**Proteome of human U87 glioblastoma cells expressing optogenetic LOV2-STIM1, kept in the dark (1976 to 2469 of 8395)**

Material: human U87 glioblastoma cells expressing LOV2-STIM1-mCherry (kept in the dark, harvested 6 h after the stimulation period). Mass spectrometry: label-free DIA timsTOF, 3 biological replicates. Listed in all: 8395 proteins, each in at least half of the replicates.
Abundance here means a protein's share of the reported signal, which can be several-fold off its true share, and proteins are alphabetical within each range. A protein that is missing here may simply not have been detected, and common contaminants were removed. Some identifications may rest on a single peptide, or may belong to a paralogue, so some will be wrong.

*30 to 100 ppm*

AAGAB
AAMP
AASDHPPT
ABHD14B
ABI1
ABR
ACOT1
ADD1
ADD3
AFTPH
AGPAT1
AIDA
AKR1E2
AKT1S1
ALDH2
ALDH3B1
ALDH6A1
ALDOC
ANKRD17
AP1B1
APP
ARHGAP22
ARHGEF1
ARHGEF6
ARL2
ASCL4
ASS1
ATAD1
ATG7
ATP2C1
ATP5MK
ATP6V0A1
ATP6V1C1
B4GALT1
BABAM1
BCAS2
BCL2L13
BNIP1
BOP1
BORCS5
BRK1
BUD31
CA12
CANT1
CASP8
CD2BP2
CD47
CDC42EP1
CDCA8
CDH2
CDK11B
CDK4
CDK9
CEBPZ
CEP41
CERS2
CETN2
CHD1
CHERP
CHMP3
CHMP4B
CHMP7
CHN1
CHORDC1
CLINT1
CMSS1
CNPY3
COASY
COIL
COMMD9
COPG2
COPS3
COPS6
CORO2B
COTL1
CPSF7
CRK
CRNKL1
CSNK1E
CSNK2A2
CTNNB1
CUL1
CUSTOS
CYB5A
CYP20A1
DCAKD
DCBLD2
DDX19A
DENND5B
DHRS4
DHX16
DHX30
DIAPH1
DIMT1
DLG1
DNAAF5
DNAJC19
DNAJC7
DNM3
DNMBP
DNTTIP1
DNTTIP2
DOCK10
DPH5
DPP7
DR1
DUS2
DYNC1I2
EBNA1BP2
ECI2
EDIL3
EFL1
EIF2B1
EIF2B3
EIF4E2
EIF4G3
ELAC2
EPN2
ERBIN
ESYT2
EXOC1
EXOC3
EXOC4
EXTL2
FAM114A2
FAM136A
FASTKD2
FBXO7
FKBP1A
FLYWCH1
FMR1
FOSL1
GABARAP
GALNT7
GCDH
GCLM
GCSH
GJA1
GLRX5
GMFB
GNB1
GOLGA7
GOLT1B
GOSR1
GPHN
GPKOW
GRHPR
GRIPAP1
GRWD1
GTF2F2
GXYLT1
H1-0
H2AC4
HACD3
HACL1
HBS1L
HDHD5
HIBCH
HIP1
HLA-DRB1
HMGA1
HMGB3
HMGN2
HMGN5
HNRNPLL
HPS6
HRAS
HSD17B11
HSDL1
HSDL2
HSP90AB4P
HTATSF1
HUWE1
HYPK
IDE
IGBP1
IKBIP
IL13RA2
ILKAP
IPO9
IST1
ITPR3
IVD
JAK1
KANK2
KPNA6
KRR1
LAMTOR2
LAMTOR5
LARP7
LAS1L
LCMT1
LIG3
LNPEP
LNPK
LOXL2
LPP
LPXN
LRPAP1
LRRC40
LRRC8E
LRRK1
LTA4H
LYPLA1
LZIC
LZTFL1
MAGT1
MAN1A1
MAPKAPK2
MAPRE3
MARCHF5
MAVS
MBOAT7
MCMBP
MCU
MDC1
ME2
MEPCE
MET
METAP1
METAP2
METTL2B
METTL9
MFAP1
MGAT1
MIA3
MICAL2
MICALL1
MINPP1
MME
MOB4
MOXD1
MPHOSPH10
MPRIP
MRFAP1
MRPL1
MRPL13
MRPL16
MRPL17
MRPL22
MRPL28
MRPL38
MRPL40
MRPL46
MRPL48
MRPL53
MRPL55
MRPL58
MRPS11
MRPS28
MRPS31
MTA1
MTRF1
NAA10
NAE1
NAP1L2
NCAPD2
NDUFA11
NDUFA2
NDUFA5
NDUFB5
NEDD4
NENF
NES
NFKB1
NFS1
NHP2
NIT2
NLE1
NMNAT1
NOC3L
NOC4L
NOP16
NPC2
NRDC
NT5DC1
NUDT19
NUP107
NUP133
NUP160
NUP214
NUP85
NUSAP1
NXF1
ODAD3
ODR4
OGA
OGFR
OS9
P3H3
PAAT
PACS1
PAIP1
PALMD
PAPSS1
PARP4
PARVA
PAXBP1
PC
PCCB
PCK2
PCYT1A
PDS5A
PEF1
PEPD
PFDN4
PFDN6
PFKFB2
PGAM5
PHF5A
PHLDA1
PML
PMVK
PNPT1
POGLUT3
POLDIP3
POLR1C
POLR2H
POLR3H
PPIC
PPID
PPP2R2A
PPP4C
PRC1
PREB
PRKAG1
PRP4K
PRPF38A
PRPSAP1
PRRC2C
PSMF1
PTCD3
PTGES
PTPN11
PTPN2
PYGL
PYM1
Uncharacterized protein FLJ45252 (Q6ZSR9)
QDPR
RAB12
RAB3GAP1
RAB8A
RAB9A
RACGAP1
RAD21
RAP1A
RAP1GDS1
RBFOX2
RBM10
RBM12B
RBM26
RBM27
RBM28
RBM42
RETSAT
RFC1
RFC2
RHOT2
RIOX2
RNF20
RNPEP
ROCK2
RPL36AL
RPL39
RPP30
RPP40
RRAD
RRAGA
RRP15
RRP7A
RTCA
RTN3
SAE1
SAFB
SART1
SCAMP3
SCD
SDSL
SEC13
SEPTIN10
SERINC1
SGPL1
SH3BGRL
SIM1
SLC12A4
SLC20A1
SLC25A22
SLC25A4
SLC25A6
SLC44A1
SLC4A2
SLTM
SMAD3
SMARCE1
SMC2
SMC4
SMPD4
SNAP29
SNRNP27
SNRPF
SNTB2
SNX1
SON
SORBS2
SORBS3
SORD
SPAG9
SPARC
SPPL2A
SPTLC2
SRA1
SRI
SRP19
STK4
STRN
STUB1
STX16
SUGP2
SUPT4H1
SUPT5H
SUPT6H
SUPV3L1
SVIL
SWAP70
SYAP1
SYNE3
SYNPO
TAF15
TAGLN3
TAX1BP3
TBC1D9B
TBCE
TBRG4
TFB2M
THOC1
THOC2
THOC7
THUMPD3
TIMM23
TJP1
TK1
TLN2
TMBIM1
TMEM201
TMEM41A
TMT1B
TOM1
TPBG
TPX2
TRNT1
TSFM
TSN
TSNAX
TTC9C
TTLL12
TTYH3
TUBGCP3
UBAP2
UBE2A
UBE2G2
UBFD1
UBL4A
UCHL3
UCK2
UFC1
UFSP2
UNC119B
UQCC2
USP47
USP50
USP9X
UTP18
UXT
VASP
VKORC1L1
VPS33B
VPS72
WASH3P
WASHC3
WASHC4
WBP2
WDR12
WDR18
WDR26
WDR46
WLS
XAB2
YLPM1
YTHDF3
YWHAB
ZC3HC1
ZFPL1
ZNRD2
ZPR1